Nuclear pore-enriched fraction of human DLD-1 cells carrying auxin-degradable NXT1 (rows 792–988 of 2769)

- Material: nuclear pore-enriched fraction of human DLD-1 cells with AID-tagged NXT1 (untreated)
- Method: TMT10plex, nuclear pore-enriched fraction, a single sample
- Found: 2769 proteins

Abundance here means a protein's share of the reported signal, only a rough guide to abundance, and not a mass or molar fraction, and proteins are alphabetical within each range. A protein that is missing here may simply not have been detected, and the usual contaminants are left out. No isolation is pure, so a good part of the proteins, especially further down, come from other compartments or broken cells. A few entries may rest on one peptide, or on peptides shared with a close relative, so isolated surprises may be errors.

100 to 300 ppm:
- ACTR5  known location: nucleus and cytoplasm
- AGR2  known location: secreted and endoplasmic reticulum
- ALPP  known location: cell membrane
- ANAPC7  known location: cytoplasm and cytoskeleton
- ANKRD11  known location: nucleus
- ANLN  known location: nucleus and cytoplasm
- AQR  known location: nucleus and nucleoplasm
- ARHGEF2  known location: cytoplasm and cytoskeleton
- ARPC3  known location: cytoplasm and cytoskeleton
- ATP8B1  known location: cell membrane and apical cell membrane
- BARD1  known location: nucleus
- BICRA  known location: nucleus
- BOP1  known location: nucleus and nucleolus
- BRCA1  known location: nucleus and chromosome
- BRD3  known location: nucleus and chromosome
- BRPF1  known location: nucleus and chromosome
- C2CD5  known location: cytoplasmic vesicle membrane and cytoplasm
- CASK  known location: nucleus and cytoplasm
- CAST
- CAVIN1  known location: membrane and caveola
- CBX2  known location: nucleus and chromosome
- CCNK  known location: nucleus
- CD59  known location: cell membrane and secreted
- CDK5RAP2  known location: cytoplasm and cytoskeleton
- CEMIP  known location: nucleus and cytoplasm
- CEP131  known location: cytoplasm and cytoskeleton
- CEP192  known location: cytoplasm and cytoskeleton
- CFL1  known location: nucleus and cytoplasm
- CLTA  known location: cytoplasmic vesicle membrane and membrane
- COBL  known location: cell membrane and cytoplasm
- CPSF3  known location: nucleus
- CPSF4  known location: nucleus
- CSNK1A1  known location: cytoplasm and cytoskeleton
- CSTF2  known location: nucleus
- CUL3  known location: nucleus and Golgi
- CWC22  known location: nucleus
- CXADR  known location: cell membrane and basolateral cell membrane
- DAZAP1  known location: cytoplasm and nucleus
- DCTN2  known location: cytoplasm and cytoskeleton
- DDX39B  known location: nucleus and cytoplasm
- DDX3Y  known location: cytoplasm and nucleus
- DDX41  known location: nucleus and cytoplasm
- DECR1  known location: mitochondrion
- DHX33  known location: nucleus and nucleolus
- DNAJA1  known location: membrane and cytoplasm
- DNAJA2  known location: membrane
- DNAJB1  known location: cytoplasm and nucleus
- DTX3L  known location: cytoplasm and nucleus
- DYNC1I2  known location: cytoplasm and cytoskeleton
- EHMT2  known location: nucleus and chromosome
- EIF3C  known location: cytoplasm
- EMSY  known location: nucleus
- EPC2  known location: nucleus
- ETF1  known location: cytoplasm
- EXOSC3  known location: cytoplasm and nucleus
- EXOSC9  known location: cytoplasm and nucleus
- FAM83H  known location: cytoplasm and cytoskeleton
- FARP1  known location: cell membrane and synapse
- FARSA  known location: cytoplasm
- FMNL2  known location: cytoplasm
- FNDC3A  known location: Golgi
- FTSJ3  known location: nucleus and nucleolus
- GLE1  known location: nucleus and cytoplasm
- GOLGA3  known location: cytoplasm and Golgi
- GTF2H1  known location: nucleus
- H1-0  known location: nucleus and chromosome
- H1-3  known location: nucleus and chromosome
- HADHA  known location: mitochondrion
- HELLS  known location: nucleus
- HIP1R  known location: cytoplasm and perinuclear region
- HMGA2  known location: nucleus
- HNRNPDL  known location: nucleus and cytoplasm
- HSDL2  known location: peroxisome and mitochondrion
- HSPB1  known location: cytoplasm and nucleus
- IBTK  known location: cytoplasm and membrane
- IMMT  known location: mitochondrion
- ISOC1
- ITGAV  known location: cell membrane and cell junction
- JMJD1C  known location: nucleus
- JUNB  known location: nucleus
- KANSL1  known location: nucleus and chromosome
- KAT7  known location: nucleus and chromosome
- KMT2C  known location: nucleus
- KMT2D  known location: nucleus
- KPNB1  known location: cytoplasm and nucleus
- LAMB3  known location: secreted and extracellular space
- LARS1  known location: cytoplasm
- LIN54  known location: nucleus
- LRWD1  known location: nucleus and chromosome
- MAP4K4  known location: cytoplasm
- MARK2  known location: cell membrane and cytoplasm
- MEAF6  known location: nucleus and nucleolus
- MED13L  known location: nucleus
- MED15  known location: cytoplasm and nucleus
- MED4  known location: nucleus
- MIDEAS  known location: nucleus
- MOGS  known location: endoplasmic reticulum
- MVP  known location: cytoplasm and nucleus
- MYO5B  known location: cytoplasm
- NEBL  known location: cytoplasm
- NELFE  known location: nucleus and chromosome
- NHERF2  known location: endomembrane system and nucleus
- NHSL3
- NMT1  known location: cytoplasm and cytosol
- NOC2L  known location: nucleus and nucleoplasm
- NSD2  known location: nucleus and chromosome
- NSMCE2  known location: nucleus and chromosome
- NUDT21  known location: nucleus and cytoplasm
- NUMB  known location: cell membrane and endosome membrane
- NUP85  known location: nucleus and nuclear pore complex
- ORC3  known location: nucleus and chromosome
- PAF1  known location: nucleus
- PAICS
- PAXBP1  known location: nucleus
- PCM1  known location: cytoplasm and cytoskeleton
- PDIA5  known location: endoplasmic reticulum
- PDLIM2  known location: cytoplasm and nucleus
- PES1  known location: nucleus and nucleolus
- PHF5A  known location: nucleus
- PHIP  known location: nucleus
- PICALM  known location: cell membrane and membrane
- PLCD3  known location: membrane and cytoplasm
- PLK1  known location: nucleus and chromosome
- PLOD1  known location: rough endoplasmic reticulum membrane
- POLDIP3  known location: nucleus and cytoplasm
- POLR1E  known location: nucleus and nucleolus
- PPIL2  known location: nucleus
- PPP1R9A  known location: cytoplasm and cytoskeleton
- PRRC2A  known location: cytoplasm and nucleus
- PTPN2  known location: endoplasmic reticulum and nucleus
- PYCR1  known location: mitochondrion
- RBM17  known location: nucleus
- RBM6  known location: nucleus
- ROCK2  known location: cytoplasm and cell membrane
- RPL11  known location: nucleus and nucleolus
- RPL23  known location: cytoplasm
- RPL28  known location: cytoplasm
- RPL7A  known location: cytoplasm
- RPL8  known location: cytoplasm
- RPLP0  known location: nucleus and cytoplasm
- RPLP2
- RPS11  known location: cytoplasm and nucleus
- RPS6  known location: cytoplasm and nucleus
- RSBN1  known location: nucleus
- RTF1  known location: nucleus and nucleoplasm
- SATB2  known location: nucleus
- SEC24C  known location: cytoplasmic vesicle and copii-coated vesicle membrane
- SF3A3  known location: nucleus
- SH3BGRL2  known location: nucleus
- SHROOM2  known location: apical cell membrane and cell junction
- SLC12A2  known location: basolateral cell membrane
- SMARCD2  known location: nucleus
- SNRPB2  known location: nucleus
- SNU13  known location: nucleus and nucleolus
- SORBS1  known location: cell junction and adherens junction
- SORBS2  known location: cytoplasm and perinuclear region
- SPATS2L  known location: cytoplasm and nucleus
- SPOUT1  known location: cytoplasm and cytoskeleton
- SQSTM1  known location: cytoplasmic vesicle and autophagosome
- SRCAP  known location: nucleus
- SRPK1  known location: cytoplasm and nucleus
- SRPRA  known location: endoplasmic reticulum
- SRRT  known location: nucleus and nucleoplasm
- SRSF6  known location: nucleus
- SRSF7  known location: nucleus and cytoplasm
- SUV39H2  known location: nucleus and chromosome
- SYTL2  known location: cytoplasm and cell membrane
- TAOK3  known location: cytoplasm and cell membrane
- TBC1D10B  known location: cytoplasm and cell membrane
- TBL2
- TCF20  known location: nucleus
- TENT4B  known location: nucleus and nucleolus
- TFIP11  known location: cytoplasm and nucleus
- TLK1  known location: nucleus
- TMA16  known location: nucleus
- TPP2  known location: cytoplasm and nucleus
- TRA2B  known location: nucleus
- TRMT1L  known location: nucleus and nucleolus
- TRMT6  known location: nucleus
- TWF1  known location: cytoplasm and cytoskeleton
- TXLNG  known location: nucleus and cytoplasm
- UBN2
- UGP2  known location: cytoplasm
- UHRF2  known location: nucleus and chromosome
- URB1  known location: nucleus and nucleolus
- USP6NL  known location: Golgi and cytoplasmic vesicle
- VPS72  known location: nucleus
- WASF2  known location: cytoplasm and cytoskeleton
- WASL  known location: cytoplasm and cytoskeleton
- WDR48  known location: nucleus and cytoplasm
- YTHDF3  known location: cytoplasm and cytosol
- ZBTB7B  known location: nucleus
- ZC3H14  known location: nucleus and cytoplasm
- ZDHHC5  known location: cell membrane and synapse
- ZFHX3  known location: nucleus and cytoplasm
- ZHX2  known location: nucleus
- ZNF326  known location: nucleus